== SMARCB1 interaction partners in etoposide-treated human MCF7 breast cancer cells ==

MCF7 breast cancer cells expressing FLAG-tagged SMARCB1 were treated with etoposide to induce DNA double-strand breaks. Anti-FLAG pull-downs were compared with pull-downs from cells without a tagged bait. SMARCB1 (also called SNF5 or INI1) is a core subunit of the SWI/SNF (BAF) chromatin-remodelling complex.

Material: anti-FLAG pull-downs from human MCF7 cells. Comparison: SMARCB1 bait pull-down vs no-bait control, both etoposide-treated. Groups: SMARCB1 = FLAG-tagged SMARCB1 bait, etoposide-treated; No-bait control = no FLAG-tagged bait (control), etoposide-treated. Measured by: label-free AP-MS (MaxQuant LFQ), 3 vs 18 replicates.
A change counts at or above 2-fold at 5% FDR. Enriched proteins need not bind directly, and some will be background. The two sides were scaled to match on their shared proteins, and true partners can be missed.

Of 1254 proteins tested, 8 were enriched.

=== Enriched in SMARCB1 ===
SMARCC2 (SWI/SNF complex subunit SMARCC2): 470×, q=0.002; SMARCB1 (SWI/SNF-related matrix-associated actin-dependent regulator of chromatin subfamily B member 1): 220×, q=0.003; DPF2 (Zinc finger protein ubi-d4): 77×, q=0.003; SMARCC1 (SWI/SNF complex subunit SMARCC1): 55×, q=0.03; ACTL6A (Actin-like protein 6A): 50×, q=0.002; SMARCE1 (SWI/SNF-related matrix-associated actin-dependent regulator of chromatin subfamily E member 1): 48×, q=0.01.

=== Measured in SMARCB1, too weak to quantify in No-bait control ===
BCL7C (B-cell CLL/lymphoma 7 protein family member C): 3/3 replicates; SMARCA2 (SWI/SNF-related matrix-associated actin-dependent regulator of chromatin subfamily A member 2): 3/3 replicates.

The enriched proteins are BAF complex subunits: the scaffold proteins SMARCC1 and SMARCC2, the ATPase SMARCA2, ACTL6A, SMARCE1, DPF2 and BCL7C. Together they indicate that the tagged SMARCB1 incorporates into intact remodelling complexes.